Wdr5 (WD repeat-containing protein 5) in Rattus norvegicus

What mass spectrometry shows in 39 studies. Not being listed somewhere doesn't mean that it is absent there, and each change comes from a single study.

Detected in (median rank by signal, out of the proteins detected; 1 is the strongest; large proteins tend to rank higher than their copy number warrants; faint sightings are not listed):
• R28 cells; #510 of 4200 (1 study)
• thymus; #710 of 3800 (1 study)
• intestinal fluid; #290 of 480 (1 study)
• heart primordium; #1500 of 7200 (1 study)
• INS-1 cells; #1300 of 5000 (1 study)
• spermatocytes; #1200 of 4300 (1 study)
• Sertoli cells; #1400 of 4400 (1 study)
• INS-1 832/13 cells; #1200 of 3200 (1 study)
• frontal cortex; #1900 of 6700 (1 study)
• primitive heart tube; #2000 of 7100 (1 study)
• cultured neuronal cells; #1900 of 6300 (1 study)
• INS-1E cells; #2500 of 10000 (1 study)
• testis; #1900 of 4200 (2 studies, 1800 to 2100)
• ovary; #1400 of 2400 (1 study)
• astrocytes; #1900 of 3700 (1 study)
• PC12 cells; #1900 of 3700 (2 studies, 1700 to 2000)
• lung; #2800 of 7600 (2 studies, 2700 to 2800)
• spleen; #1600 of 2600 (1 study)
• spermatids; #2100 of 4200 (1 study)
• liver; #2600 of 5900 (2 studies, 2100 to 3000)
• NR8383 cells; #2600 of 6000 (1 study)
• atrial cardiomyocytes; #2300 of 4400 (1 study)
• bone marrow mesenchymal stromal cells; #3100 of 7300 (1 study)
• RCS cells; #2100 of 3400 (1 study)
• heart; #3100 of 6400 (3 studies, 3000 to 3200)
• lateral septum; #2400 of 3800 (1 study)
• cardiomyocytes; #2800 of 4800 (2 studies)
• hippocampus; #3600 of 8000 (3 studies, 1800 to 5400)
• glomerulus; #3400 of 6200 (1 study)
• cortical neurons; #3000 of 4700 (1 study)
• neurointermediate lobe of pituitary; #3900 of 7400 (2 studies, 3700 to 4000)
• trigeminal ganglion; #3200 of 4800 (1 study)
• kidney; #3700 of 6200 (4 studies, 2000 to 4600)
• submandibular gland; #3200 of 4700 (1 study)
• right atrium; #4000 of 5700 (1 study)

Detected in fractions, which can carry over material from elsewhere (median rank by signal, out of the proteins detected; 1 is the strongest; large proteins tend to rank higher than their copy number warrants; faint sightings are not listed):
• INS-1E cells, membranes; #1600 of 9300 (1 study)
• INS-1E cells, nucleus; #1700 of 9300 (1 study)

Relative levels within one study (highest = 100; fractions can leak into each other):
• fractions of INS-1E cells: nucleus 100, membranes 85, whole 51, cytoplasm 21

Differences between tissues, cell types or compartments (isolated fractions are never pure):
• cytoplasm vs total lysate — Rattus norvegicus INS-1E cells — 3.2× lower (n=3)
• nucleus vs total lysate — Rattus norvegicus INS-1E cells — 1.8× higher (n=3)
• testis vs kidney — Rattus norvegicus — 1.9× higher (n=4)